**Dop1b, DOP1 leucine zipper like protein B in Rattus norvegicus [A0A0G2JXD9]**

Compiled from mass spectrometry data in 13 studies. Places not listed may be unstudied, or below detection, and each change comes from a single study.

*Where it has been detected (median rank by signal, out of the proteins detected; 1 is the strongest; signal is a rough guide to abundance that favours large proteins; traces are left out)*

- neurointermediate lobe of pituitary | rank 1700 of 7400 (2 studies, 1400 to 1900)
- frontal cortex | rank 1900 of 6700 (1 study)
- INS-1E cells | rank 2500 of 10000 (1 study)
- prostate | rank 1800 of 3900 (1 study)
- submandibular gland | rank 2400 of 4700 (1 study)
- cultured neuronal cells | rank 3200 of 6300 (1 study)
- cerebellar white matter | rank 3100 of 4900 (1 study)
- INS-1 cells | rank 3200 of 4600 (1 study)
- hippocampus | rank 3700 of 5600 (3 studies, 2600 to 4200)

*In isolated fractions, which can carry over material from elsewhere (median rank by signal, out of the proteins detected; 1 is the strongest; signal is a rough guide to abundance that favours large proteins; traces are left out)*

- INS-1E cells, cytoplasm | rank 1400 of 6800 (1 study)
- frontal cortex, synaptosomes | rank 1900 of 6700 (1 study)

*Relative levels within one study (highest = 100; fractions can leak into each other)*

- fractions of INS-1E cells: cytoplasm 100, whole 43, membranes 16, nucleus 12

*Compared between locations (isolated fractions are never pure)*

- cytoplasm vs total lysate, in Rattus norvegicus INS-1E cells: 1.8x higher (n=3)
- membrane fraction vs total lysate, in Rattus norvegicus INS-1E cells: 3.3x lower (n=3)
- nucleus vs total lysate, in Rattus norvegicus INS-1E cells: 3.7x lower (n=3)

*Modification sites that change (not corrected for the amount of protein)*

- S588 phosphorylation (A0A0G2JXD9): DNP vs untreated, in differentiated rat L6 myotubes: quantified only in DNP (n=4)
- S588 phosphorylation (A0A0G2JXD9): aripiprazole vs untreated, in differentiated rat L6 myotubes: quantified only in aripiprazole (n=4)
- S595 phosphorylation (A0A0G2JXD9): aripiprazole vs untreated, in differentiated rat L6 myotubes: quantified only in aripiprazole (n=4)
- S714 phosphorylation (A0A0G2JXD9): hyperosmotic stress vs untreated, in differentiated rat L6 myotubes: 1.9x lower (n=3)